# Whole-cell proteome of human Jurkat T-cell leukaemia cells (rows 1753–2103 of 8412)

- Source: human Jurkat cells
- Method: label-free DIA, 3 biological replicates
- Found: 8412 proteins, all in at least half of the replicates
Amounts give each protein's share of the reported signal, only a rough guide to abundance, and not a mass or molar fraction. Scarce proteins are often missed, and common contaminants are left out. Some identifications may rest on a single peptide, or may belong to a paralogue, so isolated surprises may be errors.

| Rank | Gene | Description | Amount (ppm) | Seen in |
| --- | --- | --- | --- | --- |
| 1753 | COPE | Coatomer subunit epsilon | 83 | 3/3 |
| 1754 | C9orf78 | Splicing factor C9orf78 | 83 | 3/3 |
| 1755 | MLLT11 | Protein AF1q | 83 | 3/3 |
| 1756 | CHTOP | Chromatin target of PRMT1 protein | 83 | 3/3 |
| 1757 | PRR12 | Proline-rich protein 12 | 83 | 3/3 |
| 1758 | TRIP13 | Pachytene checkpoint protein 2 homolog | 82 | 3/3 |
| 1759 | PPP2R5C | Serine/threonine-protein phosphatase 2A 56 kDa regulatory subunit gamma isoform | 82 | 3/3 |
| 1760 | CC2D1A | Coiled-coil and C2 domain-containing protein 1A | 82 | 3/3 |
| 1761 | CMYA5 | Cardiomyopathy-associated protein 5 | 82 | 3/3 |
| 1762 | TM9SF2 | Transmembrane 9 superfamily member 2 | 82 | 3/3 |
| 1763 | RBM42 | RNA-binding protein 42 | 82 | 3/3 |
| 1764 | NDUFS3 | NADH dehydrogenase [ubiquinone] iron-sulfur protein 3, mitochondrial | 82 | 3/3 |
| 1765 | CDC123 | Translation initiation factor eIF2 assembly protein | 82 | 3/3 |
| 1766 | PSMB9 | Proteasome subunit beta type-9 | 82 | 3/3 |
| 1767 | APAF1 | Apoptotic protease-activating factor 1 | 82 | 3/3 |
| 1768 | FAM50A | Protein FAM50A | 81 | 3/3 |
| 1769 | MIPEP | Mitochondrial intermediate peptidase | 81 | 3/3 |
| 1770 | ABCF2 | ATP-binding cassette sub-family F member 2 | 81 | 3/3 |
| 1771 | TPX2 | Targeting protein for Xklp2 | 81 | 3/3 |
| 1772 | SYNE2 | Nesprin-2 | 81 | 3/3 |
| 1773 | BUD31 | Protein BUD31 homolog | 81 | 3/3 |
| 1774 | PRKAA1 | 5'-AMP-activated protein kinase catalytic subunit alpha-1 | 81 | 3/3 |
| 1775 | DYRK1A | Dual specificity tyrosine-phosphorylation-regulated kinase 1A | 81 | 3/3 |
| 1776 | PIKFYVE | 1-phosphatidylinositol 3-phosphate 5-kinase | 81 | 3/3 |
| 1777 | RAB6A | Ras-related protein Rab-6A | 81 | 3/3 |
| 1778 | TIMM10 | Mitochondrial import inner membrane translocase subunit Tim10 | 81 | 3/3 |
| 1779 | LSM14B | Protein LSM14 homolog B | 81 | 3/3 |
| 1780 | CPSF3 | Cleavage and polyadenylation specificity factor subunit 3 | 81 | 3/3 |
| 1781 | PARN | Poly(A)-specific ribonuclease PARN | 81 | 3/3 |
| 1782 | H1-10 | Histone H1.10 | 80 | 3/3 |
| 1783 | SLC29A1 | Equilibrative nucleoside transporter 1 | 80 | 3/3 |
| 1784 | PNO1 | RNA-binding protein PNO1 | 80 | 3/3 |
| 1785 | PRRC1 | Protein PRRC1 | 80 | 3/3 |
| 1786 | THOC1 | THO complex subunit 1 | 80 | 3/3 |
| 1787 | CBX1 | Chromobox protein homolog 1 | 80 | 3/3 |
| 1788 | DYM | Dymeclin | 80 | 3/3 |
| 1789 | DDRGK1 | DDRGK domain-containing protein 1 | 80 | 3/3 |
| 1790 | RPA2 | Replication protein A 32 kDa subunit | 80 | 3/3 |
| 1791 | HPS3 | BLOC-2 complex member HPS3 | 80 | 3/3 |
| 1792 | PSME3IP1 | PSME3-interacting protein | 80 | 3/3 |
| 1793 | RAB2A | Ras-related protein Rab-2A | 80 | 3/3 |
| 1794 | UTP3 | Something about silencing protein 10 | 80 | 3/3 |
| 1795 | YRDC | Threonylcarbamoyl-AMP synthase | 80 | 3/3 |
| 1796 | UHRF2 | E3 ubiquitin-protein ligase UHRF2 | 80 | 3/3 |
| 1797 | LRPAP1 | Alpha-2-macroglobulin receptor-associated protein | 79 | 3/3 |
| 1798 | STRBP | Spermatid perinuclear RNA-binding protein | 79 | 3/3 |
| 1799 | HPCAL1 | Hippocalcin-like protein 1 | 79 | 3/3 |
| 1800 | LSM1 | U6 snRNA-associated Sm-like protein LSm1 | 79 | 3/3 |
| 1801 | ITGB1 | Integrin beta-1 | 79 | 3/3 |
| 1802 | SEC16A | Protein transport protein Sec16A | 79 | 3/3 |
| 1803 | IL2RG | Cytokine receptor common subunit gamma | 79 | 3/3 |
| 1804 | WDR3 | WD repeat-containing protein 3 | 79 | 3/3 |
| 1805 | ELAVL2 | ELAV-like protein 2 | 79 | 3/3 |
| 1806 | QTRT1 | Queuine tRNA-ribosyltransferase catalytic subunit 1 | 79 | 3/3 |
| 1807 | DGKA | Diacylglycerol kinase alpha | 79 | 3/3 |
| 1808 | UBA6 | Ubiquitin-like modifier-activating enzyme 6 | 79 | 3/3 |
| 1809 | MRPL17 | Large ribosomal subunit protein bL17m | 79 | 3/3 |
| 1810 | CHCHD2 | Coiled-coil-helix-coiled-coil-helix domain-containing protein 2 | 79 | 3/3 |
| 1811 | LZIC | Protein LZIC | 79 | 3/3 |
| 1812 | AQR | RNA helicase aquarius | 79 | 3/3 |
| 1813 | SUCLG2 | Succinate--CoA ligase [GDP-forming] subunit beta, mitochondrial | 79 | 3/3 |
| 1814 | TIMM8B | Mitochondrial import inner membrane translocase subunit Tim8 B | 79 | 3/3 |
| 1815 | STAG2 | Cohesin subunit SA-2 | 79 | 3/3 |
| 1816 | POLR2I | DNA-directed RNA polymerase II subunit RPB9 | 79 | 3/3 |
| 1817 | ALDH9A1 | 4-trimethylaminobutyraldehyde dehydrogenase | 78 | 3/3 |
| 1818 | PSMD10 | 26S proteasome non-ATPase regulatory subunit 10 | 78 | 3/3 |
| 1819 | UTP11 | Probable U3 small nucleolar RNA-associated protein 11 | 78 | 3/3 |
| 1820 | FYCO1 | FYVE and coiled-coil domain-containing protein 1 | 78 | 3/3 |
| 1821 | MIEN1 | Migration and invasion enhancer 1 | 78 | 3/3 |
| 1822 | RPL7L1 | Ribosomal protein uL30-like | 78 | 3/3 |
| 1823 | PRAF2 | PRA1 family protein 2 | 78 | 3/3 |
| 1824 | LCK | Tyrosine-protein kinase Lck | 78 | 3/3 |
| 1825 | STK39 | STE20/SPS1-related proline-alanine-rich protein kinase | 78 | 3/3 |
| 1826 | WASF2 | Actin-binding protein WASF2 | 78 | 3/3 |
| 1827 | AP2A1 | AP-2 complex subunit alpha-1 | 78 | 3/3 |
| 1828 | SERF2 | Small EDRK-rich factor 2 | 78 | 3/3 |
| 1829 | PTPN23 | Tyrosine-protein phosphatase non-receptor type 23 | 78 | 3/3 |
| 1830 | ARF5 | ADP-ribosylation factor 5 | 78 | 3/3 |
| 1831 | SAP30BP | SAP30-binding protein | 78 | 3/3 |
| 1832 | KIF2C | Kinesin-like protein KIF2C | 78 | 3/3 |
| 1833 | YLPM1 | YLP motif-containing protein 1 | 78 | 3/3 |
| 1834 | GNE | Bifunctional UDP-N-acetylglucosamine 2-epimerase/N-acetylmannosamine kinase | 77 | 3/3 |
| 1835 | PTPN1 | Tyrosine-protein phosphatase non-receptor type 1 | 77 | 3/3 |
| 1836 | HIBADH | 3-hydroxyisobutyrate dehydrogenase, mitochondrial | 77 | 3/3 |
| 1837 | TMEM179B | Transmembrane protein 179B | 77 | 3/3 |
| 1838 | UBXN7 | UBX domain-containing protein 7 | 77 | 3/3 |
| 1839 | OGFR | Opioid growth factor receptor | 77 | 3/3 |
| 1840 | DPP9 | Dipeptidyl peptidase 9 | 77 | 3/3 |
| 1841 | SEH1L | Nucleoporin SEH1 | 77 | 3/3 |
| 1842 | NDUFA9 | NADH dehydrogenase [ubiquinone] 1 alpha subcomplex subunit 9, mitochondrial | 77 | 3/3 |
| 1843 | NAGK | N-acetyl-D-glucosamine kinase | 77 | 3/3 |
| 1844 | TRAPPC5 | Trafficking protein particle complex subunit 5 | 77 | 3/3 |
| 1845 | ACSL4 | Long-chain-fatty-acid--CoA ligase 4 | 77 | 3/3 |
| 1846 | CPSF2 | Cleavage and polyadenylation specificity factor subunit 2 | 77 | 3/3 |
| 1847 | ZW10 | Centromere/kinetochore protein zw10 homolog | 77 | 3/3 |
| 1848 | UBR7 | Putative E3 ubiquitin-protein ligase UBR7 | 77 | 3/3 |
| 1849 | RPE | Ribulose-phosphate 3-epimerase | 77 | 3/3 |
| 1850 | CCNK | Cyclin-K | 77 | 3/3 |
| 1851 | DCUN1D5 | DCN1-like protein 5 | 77 | 3/3 |
| 1852 | SH3BGRL | Adapter SH3BGRL | 77 | 3/3 |
| 1853 | HACD3 | Very-long-chain (3R)-3-hydroxyacyl-CoA dehydratase 3 | 77 | 3/3 |
| 1854 | SMC3 | Structural maintenance of chromosomes protein 3 | 76 | 3/3 |
| 1855 | CUSTOS | Protein CUSTOS | 76 | 3/3 |
| 1856 | XPOT | Exportin-T | 76 | 3/3 |
| 1857 | SLC19A1 | Reduced folate transporter | 76 | 3/3 |
| 1858 | MFAP1 | Microfibrillar-associated protein 1 | 76 | 3/3 |
| 1859 | SNRNP27 | U4/U6.U5 small nuclear ribonucleoprotein 27 kDa protein | 76 | 3/3 |
| 1860 | ARHGEF6 | Rho guanine nucleotide exchange factor 6 | 76 | 3/3 |
| 1861 | PPT1 | Palmitoyl-protein thioesterase 1 | 76 | 3/3 |
| 1862 | YME1L1 | ATP-dependent zinc metalloprotease YME1L1 | 76 | 3/3 |
| 1863 | WDR11 | WD repeat-containing protein 11 | 76 | 3/3 |
| 1864 | MRPL58 | Large ribosomal subunit protein mL62 | 76 | 3/3 |
| 1865 | NOC2L | Nucleolar complex protein 2 homolog | 76 | 3/3 |
| 1866 | ANAPC4 | Anaphase-promoting complex subunit 4 | 76 | 3/3 |
| 1867 | MTRES1 | Mitochondrial transcription rescue factor 1 | 76 | 3/3 |
| 1868 | NAE1 | NEDD8-activating enzyme E1 regulatory subunit | 76 | 3/3 |
| 1869 | ACACA | Acetyl-CoA carboxylase 1 | 76 | 3/3 |
| 1870 | NELFE | Negative elongation factor E | 76 | 3/3 |
| 1871 | RCN2 | Reticulocalbin-2 | 76 | 3/3 |
| 1872 | N4BP2L2 | NEDD4-binding protein 2-like 2 | 76 | 3/3 |
| 1873 | EMP3 | Epithelial membrane protein 3 | 76 | 3/3 |
| 1874 | SMAD1 | Mothers against decapentaplegic homolog 1 | 76 | 3/3 |
| 1875 | PUS1 | Pseudouridylate synthase 1 homolog | 76 | 3/3 |
| 1876 | NDUFA8 | NADH dehydrogenase [ubiquinone] 1 alpha subcomplex subunit 8 | 76 | 3/3 |
| 1877 | ANKHD1 | Ankyrin repeat and KH domain-containing protein 1 | 76 | 3/3 |
| 1878 | MESD | LRP chaperone MESD | 76 | 3/3 |
| 1879 | SHQ1 | Protein SHQ1 homolog | 75 | 3/3 |
| 1880 | CPNE1 | Copine-1 | 75 | 3/3 |
| 1881 | WTAP | Pre-mRNA-splicing regulator WTAP | 75 | 3/3 |
| 1882 | LSM12 | Protein LSM12 | 75 | 3/3 |
| 1883 | AP2M1 | AP-2 complex subunit mu | 75 | 3/3 |
| 1884 | HLA-C | HLA class I histocompatibility antigen, C alpha chain | 75 | 3/3 |
| 1885 | CARMIL2 | Capping protein, Arp2/3 and myosin-I linker protein 2 | 75 | 3/3 |
| 1886 | HDHD2 | Haloacid dehalogenase-like hydrolase domain-containing protein 2 | 75 | 3/3 |
| 1887 | ASRGL1 | Isoaspartyl peptidase/L-asparaginase | 75 | 3/3 |
| 1888 | CCDC47 | PAT complex subunit CCDC47 | 75 | 3/3 |
| 1889 | ADD1 | Alpha-adducin | 75 | 3/3 |
| 1890 | PAXX | Protein PAXX | 75 | 3/3 |
| 1891 | SACM1L | Phosphatidylinositol-3-phosphatase SAC1 | 74 | 3/3 |
| 1892 | CHMP4A | Charged multivesicular body protein 4a | 74 | 3/3 |
| 1893 | TOMM70 | Mitochondrial import receptor subunit TOM70 | 74 | 3/3 |
| 1894 | ADISSP | Adipose-secreted signaling protein | 74 | 3/3 |
| 1895 | NENF | Neudesin | 74 | 3/3 |
| 1896 | DNAAF5 | Dynein axonemal assembly factor 5 | 74 | 3/3 |
| 1897 | EMC6 | ER membrane protein complex subunit 6 | 74 | 3/3 |
| 1898 | FAM76B | Protein FAM76B | 74 | 3/3 |
| 1899 | BAIAP2 | BAR/IMD domain-containing adapter protein 2 | 74 | 3/3 |
| 1900 | URB1 | Nucleolar pre-ribosomal-associated protein 1 | 74 | 3/3 |
| 1901 | RAC1 | Ras-related C3 botulinum toxin substrate 1 | 74 | 3/3 |
| 1902 | GSTK1 | Glutathione S-transferase kappa 1 | 74 | 3/3 |
| 1903 | HEATR1 | HEAT repeat-containing protein 1 | 74 | 3/3 |
| 1904 | OGDH | 2-oxoglutarate dehydrogenase complex component E1 | 74 | 3/3 |
| 1905 | COPZ1 | Coatomer subunit zeta-1 | 74 | 3/3 |
| 1906 | PGP | Glycerol-3-phosphate phosphatase | 74 | 3/3 |
| 1907 | IWS1 | Protein IWS1 homolog | 74 | 3/3 |
| 1908 | GIGYF2 | GRB10-interacting GYF protein 2 | 74 | 3/3 |
| 1909 | EPN3 | Epsin-3 | 74 | 3/3 |
| 1910 | MRPS31 | Small ribosomal subunit protein mS31 | 73 | 3/3 |
| 1911 | COPS5 | COP9 signalosome complex subunit 5 | 73 | 3/3 |
| 1912 | SCO1 | Protein SCO1 homolog, mitochondrial | 73 | 3/3 |
| 1913 | NUBP2 | Cytosolic Fe-S cluster assembly factor NUBP2 | 73 | 3/3 |
| 1914 | UBR4 | E3 ubiquitin-protein ligase UBR4 | 73 | 3/3 |
| 1915 | SNX6 | Sorting nexin-6 | 73 | 3/3 |
| 1916 | POLRMT | DNA-directed RNA polymerase, mitochondrial | 73 | 3/3 |
| 1917 | CAPNS1 | Calpain small subunit 1 | 73 | 3/3 |
| 1918 | M6PR | Cation-dependent mannose-6-phosphate receptor | 73 | 3/3 |
| 1919 | RRS1 | Ribosome biogenesis regulatory protein homolog | 73 | 3/3 |
| 1920 | CTSC | Dipeptidyl peptidase 1 | 73 | 3/3 |
| 1921 | TP53BP1 | TP53-binding protein 1 | 73 | 3/3 |
| 1922 | KIF5A | Kinesin heavy chain isoform 5A | 73 | 3/3 |
| 1923 | CKS2 | Cyclin-dependent kinases regulatory subunit 2 | 73 | 3/3 |
| 1924 | PEPD | Xaa-Pro dipeptidase | 73 | 3/3 |
| 1925 | PPP6R3 | Serine/threonine-protein phosphatase 6 regulatory subunit 3 | 73 | 3/3 |
| 1926 | AFG2A | ATPase family gene 2 protein homolog A | 72 | 3/3 |
| 1927 | PDE12 | 2',5'-phosphodiesterase 12 | 72 | 3/3 |
| 1928 | POR | NADPH--cytochrome P450 reductase | 72 | 3/3 |
| 1929 | CFDP1 | Craniofacial development protein 1 | 72 | 3/3 |
| 1930 | MBNL1 | Muscleblind-like protein 1 | 72 | 3/3 |
| 1931 | SBNO1 | Protein strawberry notch homolog 1 | 72 | 3/3 |
| 1932 | APPL1 | DCC-interacting protein 13-alpha | 72 | 3/3 |
| 1933 | HAUS8 | HAUS augmin-like complex subunit 8 | 72 | 3/3 |
| 1934 | MRPL45 | Large ribosomal subunit protein mL45 | 72 | 3/3 |
| 1935 | ABCB1 | ATP-dependent translocase ABCB1 | 72 | 2/3 |
| 1936 | MIS18A | Protein Mis18-alpha | 72 | 3/3 |
| 1937 | RAD50 | DNA repair protein RAD50 | 72 | 3/3 |
| 1938 | KRR1 | KRR1 small subunit processome component homolog | 72 | 3/3 |
| 1939 | WBP2 | WW domain-binding protein 2 | 72 | 3/3 |
| 1940 | DFFA | DNA fragmentation factor subunit alpha | 72 | 3/3 |
| 1941 | MAP7D1 | MAP7 domain-containing protein 1 | 71 | 3/3 |
| 1942 | WDHD1 | WD repeat and HMG-box DNA-binding protein 1 | 71 | 3/3 |
| 1943 | SCAF4 | SR-related and CTD-associated factor 4 | 71 | 3/3 |
| 1944 | ATP6V1H | V-type proton ATPase subunit H | 71 | 3/3 |
| 1945 | CSTF3 | Cleavage stimulation factor subunit 3 | 71 | 3/3 |
| 1946 | ACAD8 | Isobutyryl-CoA dehydrogenase, mitochondrial | 71 | 3/3 |
| 1947 | NT5DC1 | 5'-nucleotidase domain-containing protein 1 | 71 | 3/3 |
| 1948 | CD5 | T-cell surface glycoprotein CD5 | 71 | 3/3 |
| 1949 | DDX27 | Probable ATP-dependent RNA helicase DDX27 | 71 | 3/3 |
| 1950 | DAZAP2 | DAZ-associated protein 2 | 71 | 3/3 |
| 1951 | UGP2 | UTP--glucose-1-phosphate uridylyltransferase | 71 | 3/3 |
| 1952 | PSMC3IP | Homologous-pairing protein 2 homolog | 71 | 3/3 |
| 1953 | CLPX | ATP-dependent clpX-like chaperone, mitochondrial | 71 | 3/3 |
| 1954 | LRBA | Lipopolysaccharide-responsive and beige-like anchor protein | 71 | 3/3 |
| 1955 | PLK1 | Serine/threonine-protein kinase PLK1 | 71 | 3/3 |
| 1956 | PSMD14 | 26S proteasome non-ATPase regulatory subunit 14 | 71 | 3/3 |
| 1957 | ERAP1 | Endoplasmic reticulum aminopeptidase 1 | 71 | 3/3 |
| 1958 | PIP4K2A | Phosphatidylinositol 5-phosphate 4-kinase type-2 alpha | 71 | 3/3 |
| 1959 | UROD | Uroporphyrinogen decarboxylase | 71 | 3/3 |
| 1960 | EXOSC9 | Exosome complex component RRP45 | 71 | 3/3 |
| 1961 | COMT | Catechol O-methyltransferase | 70 | 3/3 |
| 1962 | UFL1 | E3 UFM1-protein ligase 1 | 70 | 3/3 |
| 1963 | CLPB | Mitochondrial disaggregase | 70 | 3/3 |
| 1964 | TMED2 | Transmembrane emp24 domain-containing protein 2 | 70 | 3/3 |
| 1965 | ATAD1 | Outer mitochondrial transmembrane helix translocase | 70 | 3/3 |
| 1966 | AP1G1 | AP-1 complex subunit gamma-1 | 70 | 3/3 |
| 1967 | METTL16 | RNA N(6)-adenosine-methyltransferase METTL16 | 70 | 3/3 |
| 1968 | RAB8A | Ras-related protein Rab-8A | 70 | 3/3 |
| 1969 | ATOX1 | Copper transport protein ATOX1 | 70 | 3/3 |
| 1970 | BRD2 | Bromodomain-containing protein 2 | 70 | 3/3 |
| 1971 | YTHDF2 | YTH domain-containing family protein 2 | 70 | 3/3 |
| 1972 | PDCD11 | Protein RRP5 homolog | 70 | 3/3 |
| 1973 | INCENP | Inner centromere protein | 70 | 3/3 |
| 1974 | CENPV | Centromere protein V | 70 | 3/3 |
| 1975 | SMARCD1 | SWI/SNF-related matrix-associated actin-dependent regulator of chromatin subfamily D member 1 | 70 | 3/3 |
| 1976 | SLC25A22 | Mitochondrial glutamate carrier 1 | 70 | 3/3 |
| 1977 | GYS1 | Glycogen [starch] synthase, muscle | 70 | 3/3 |
| 1978 | HPF1 | Histone PARylation factor 1 | 70 | 3/3 |
| 1979 | RBM7 | RNA-binding protein 7 | 69 | 3/3 |
| 1980 | ALG8 | Dolichyl pyrophosphate Glc1Man9GlcNAc2 alpha-1,3-glucosyltransferase | 69 | 3/3 |
| 1981 | MAGT1 | Dolichyl-diphosphooligosaccharide--protein glycosyltransferase subunit MAGT1 | 69 | 3/3 |
| 1982 | GORASP2 | Golgi reassembly-stacking protein 2 | 69 | 3/3 |
| 1983 | MYH14 | Myosin-14 | 69 | 3/3 |
| 1984 | HK2 | Hexokinase-2 | 69 | 3/3 |
| 1985 | ZFR | Zinc finger RNA-binding protein | 69 | 3/3 |
| 1986 | NOL6 | Nucleolar protein 6 | 69 | 3/3 |
| 1987 | TOX4 | TOX high mobility group box family member 4 | 69 | 3/3 |
| 1988 | RSU1 | Ras suppressor protein 1 | 69 | 3/3 |
| 1989 | GNG2 | Guanine nucleotide-binding protein G(I)/G(S)/G(O) subunit gamma-2 | 69 | 3/3 |
| 1990 | TBC1D5 | TBC1 domain family member 5 | 69 | 3/3 |
| 1991 | SCAMP1 | Secretory carrier-associated membrane protein 1 | 69 | 3/3 |
| 1992 | ARHGEF1 | Rho guanine nucleotide exchange factor 1 | 69 | 3/3 |
| 1993 | PUM1 | Pumilio homolog 1 | 69 | 3/3 |
| 1994 | C8orf33 | UPF0488 protein C8orf33 | 69 | 3/3 |
| 1995 | SH3GLB1 | Endophilin-B1 | 69 | 3/3 |
| 1996 | ELF1 | ETS-related transcription factor Elf-1 | 69 | 3/3 |
| 1997 | ARAP3 | Arf-GAP with Rho-GAP domain, ANK repeat and PH domain-containing protein 3 | 68 | 3/3 |
| 1998 | NIP7 | 60S ribosome subunit biogenesis protein NIP7 homolog | 68 | 3/3 |
| 1999 | ZC3H14 | Zinc finger CCCH domain-containing protein 14 | 68 | 3/3 |
| 2000 | ARHGAP1 | Rho GTPase-activating protein 1 | 68 | 3/3 |
| 2001 | NIPSNAP2 | Protein NipSnap homolog 2 | 68 | 3/3 |
| 2002 | AGBL1 | Cytosolic carboxypeptidase 4 | 68 | 3/3 |
| 2003 | ADK | Adenosine kinase | 68 | 3/3 |
| 2004 | KRAS | GTPase KRas | 68 | 3/3 |
| 2005 | NCAPD3 | Condensin-2 complex subunit D3 | 68 | 3/3 |
| 2006 | HIBCH | 3-hydroxyisobutyryl-CoA hydrolase, mitochondrial | 68 | 3/3 |
| 2007 | STAM | Signal transducing adapter molecule 1 | 68 | 3/3 |
| 2008 | NUP98 | Nuclear pore complex protein Nup98-Nup96 | 68 | 3/3 |
| 2009 | CD59 | CD59 glycoprotein | 68 | 3/3 |
| 2010 | DNAJA4 | DnaJ homolog subfamily A member 4 | 68 | 3/3 |
| 2011 | TNS1 | Tensin-1 | 68 | 3/3 |
| 2012 | ARMT1 | Damage-control phosphatase ARMT1 | 68 | 3/3 |
| 2013 | SAR1A | Small COPII coat GTPase SAR1A | 68 | 3/3 |
| 2014 | NUFIP2 | FMR1-interacting protein NUFIP2 | 68 | 3/3 |
| 2015 | DNAJC13 | DnaJ homolog subfamily C member 13 | 68 | 3/3 |
| 2016 | PSMD5 | 26S proteasome non-ATPase regulatory subunit 5 | 67 | 3/3 |
| 2017 | SMARCA4 | SWI/SNF-related matrix-associated actin-dependent regulator of chromatin subfamily A member 4 | 67 | 3/3 |
| 2018 | ERP44 | Endoplasmic reticulum resident protein 44 | 67 | 3/3 |
| 2019 | TXLNG | Gamma-taxilin | 67 | 3/3 |
| 2020 | SHMT1 | Serine hydroxymethyltransferase, cytosolic | 67 | 3/3 |
| 2021 | COMMD2 | COMM domain-containing protein 2 | 67 | 3/3 |
| 2022 | VWA8 | von Willebrand factor A domain-containing protein 8 | 67 | 3/3 |
| 2023 | P4HA1 | Prolyl 4-hydroxylase subunit alpha-1 | 67 | 3/3 |
| 2024 | TMOD3 | Tropomodulin-3 | 67 | 3/3 |
| 2025 | NIFK | MKI67 FHA domain-interacting nucleolar phosphoprotein | 67 | 3/3 |
| 2026 | TBC1D2B | TBC1 domain family member 2B | 67 | 3/3 |
| 2027 | TMX2 | Thioredoxin-related transmembrane protein 2 | 67 | 3/3 |
| 2028 | STAU2 | Double-stranded RNA-binding protein Staufen homolog 2 | 67 | 3/3 |
| 2029 | HELLS | Lymphoid-specific helicase | 67 | 3/3 |
| 2030 | EPS15L1 | Epidermal growth factor receptor substrate 15-like 1 | 67 | 3/3 |
| 2031 | ATP6AP2 | Renin receptor | 67 | 3/3 |
| 2032 | SNX2 | Sorting nexin-2 | 67 | 3/3 |
| 2033 | EIF2B4 | Translation initiation factor eIF2B subunit delta | 67 | 3/3 |
| 2034 | AKR1A1 | Aldo-keto reductase family 1 member A1 | 67 | 3/3 |
| 2035 | HDHD5 | Haloacid dehalogenase-like hydrolase domain-containing 5 | 67 | 3/3 |
| 2036 | CTSB | Cathepsin B | 67 | 3/3 |
| 2037 | CD3E | T-cell surface glycoprotein CD3 epsilon chain | 67 | 3/3 |
| 2038 | PPP1R10 | Serine/threonine-protein phosphatase 1 regulatory subunit 10 | 67 | 3/3 |
| 2039 | CGGBP1 | CGG triplet repeat-binding protein 1 | 67 | 3/3 |
| 2040 | NSD2 | Histone-lysine N-methyltransferase NSD2 | 67 | 3/3 |
| 2041 | CCNT1 | Cyclin-T1 | 66 | 3/3 |
| 2042 | NRDE2 | Nuclear exosome regulator NRDE2 | 66 | 3/3 |
| 2043 | NCOR1 | Nuclear receptor corepressor 1 | 66 | 3/3 |
| 2044 | INTS2 | Integrator complex subunit 2 | 66 | 3/3 |
| 2045 | ETNK1 | Ethanolamine kinase 1 | 66 | 3/3 |
| 2046 | DDX54 | ATP-dependent RNA helicase DDX54 | 66 | 3/3 |
| 2047 | ATP5F1E | ATP synthase F(1) complex subunit epsilon, mitochondrial | 66 | 3/3 |
| 2048 | DDX41 | Probable ATP-dependent RNA helicase DDX41 | 66 | 3/3 |
| 2049 | SNX17 | Sorting nexin-17 | 66 | 3/3 |
| 2050 | CCDC12 | Coiled-coil domain-containing protein 12 | 66 | 3/3 |
| 2051 | CDK5RAP3 | CDK5 regulatory subunit-associated protein 3 | 66 | 3/3 |
| 2052 | TIMELESS | Protein timeless homolog | 66 | 3/3 |
| 2053 | STAT1 | Signal transducer and activator of transcription 1-alpha/beta | 66 | 3/3 |
| 2054 | SNX5 | Sorting nexin-5 | 66 | 3/3 |
| 2055 | OSTC | Oligosaccharyltransferase complex subunit OSTC | 66 | 3/3 |
| 2056 | TBL3 | Transducin beta-like protein 3 | 66 | 3/3 |
| 2057 | FCHSD2 | F-BAR and double SH3 domains protein 2 | 66 | 3/3 |
| 2058 | RABIF | Guanine nucleotide exchange factor MSS4 | 66 | 3/3 |
| 2059 | CREB1 | Cyclic AMP-responsive element-binding protein 1 | 66 | 3/3 |
| 2060 | TMED4 | Transmembrane emp24 domain-containing protein 4 | 66 | 3/3 |
| 2061 | SRSF4 | Serine/arginine-rich splicing factor 4 | 66 | 3/3 |
| 2062 | ECI2 | Enoyl-CoA delta isomerase 2 | 66 | 3/3 |
| 2063 | CCAR1 | Cell division cycle and apoptosis regulator protein 1 | 66 | 3/3 |
| 2064 | CDC40 | Pre-mRNA-processing factor 17 | 66 | 3/3 |
| 2065 | FTH1 | Ferritin heavy chain | 66 | 3/3 |
| 2066 | OGFOD1 | Prolyl 3-hydroxylase OGFOD1 | 66 | 3/3 |
| 2067 | DNAJC12 | DnaJ homolog subfamily C member 12 | 66 | 3/3 |
| 2068 | ABI1 | Abl interactor 1 | 66 | 3/3 |
| 2069 | UAP1 | UDP-N-acetylhexosamine pyrophosphorylase | 66 | 3/3 |
| 2070 | TFG | Protein TFG | 66 | 3/3 |
| 2071 | SMARCAD1 | SWI/SNF-related matrix-associated actin-dependent regulator of chromatin subfamily A containing DEAD/H box 1 | 66 | 3/3 |
| 2072 | DMPK | Myotonin-protein kinase | 66 | 3/3 |
| 2073 | MAPK14 | Mitogen-activated protein kinase 14 | 66 | 3/3 |
| 2074 | DNASE2 | Deoxyribonuclease-2-alpha | 65 | 3/3 |
| 2075 | WDR82 | WD repeat-containing protein 82 | 65 | 3/3 |
| 2076 | NANS | N-acetylneuraminate-9-phosphate synthase | 65 | 3/3 |
| 2077 | XPO5 | Exportin-5 | 65 | 3/3 |
| 2078 | STK4 | Serine/threonine-protein kinase 4 | 65 | 3/3 |
| 2079 | CD82 | CD82 antigen | 65 | 3/3 |
| 2080 | PRKD1 | Serine/threonine-protein kinase D1 | 65 | 3/3 |
| 2081 | PYROXD1 | Pyridine nucleotide-disulfide oxidoreductase domain-containing protein 1 | 65 | 3/3 |
| 2082 | RFK | Riboflavin kinase | 65 | 3/3 |
| 2083 | TFAM | Transcription factor A, mitochondrial | 65 | 3/3 |
| 2084 | PFN2 | Profilin-2 | 65 | 3/3 |
| 2085 | CPOX | Oxygen-dependent coproporphyrinogen-III oxidase, mitochondrial | 65 | 3/3 |
| 2086 | ATRN | Attractin | 65 | 3/3 |
| 2087 | IPO8 | Importin-8 | 65 | 3/3 |
| 2088 | C12orf57 | Protein C10 | 65 | 3/3 |
| 2089 | SUPV3L1 | ATP-dependent RNA helicase SUPV3L1, mitochondrial | 65 | 3/3 |
| 2090 | LEO1 | RNA polymerase-associated protein LEO1 | 65 | 3/3 |
| 2091 | SPC25 | Kinetochore protein Spc25 | 65 | 3/3 |
| 2092 | ASF1B | Histone chaperone ASF1B | 65 | 3/3 |
| 2093 | STAT3 | Signal transducer and activator of transcription 3 | 65 | 3/3 |
| 2094 | NIN | Ninein | 65 | 3/3 |
| 2095 | CDC73 | Parafibromin | 65 | 3/3 |
| 2096 | RAVER1 | Ribonucleoprotein PTB-binding 1 | 65 | 3/3 |
| 2097 | DNTTIP2 | Deoxynucleotidyltransferase terminal-interacting protein 2 | 64 | 3/3 |
| 2098 | SIX6 | Homeobox protein SIX6 | 64 | 3/3 |
| 2099 | ACSL3 | Fatty acid CoA ligase Acsl3 | 64 | 3/3 |
| 2100 | IPO9 | Importin-9 | 64 | 3/3 |
| 2101 | ACOX1 | Peroxisomal acyl-coenzyme A oxidase 1 | 64 | 3/3 |
| 2102 | RAB1A | Ras-related protein Rab-1A | 64 | 3/3 |
| 2103 | IMP4 | U3 small nucleolar ribonucleoprotein protein IMP4 | 64 | 3/3 |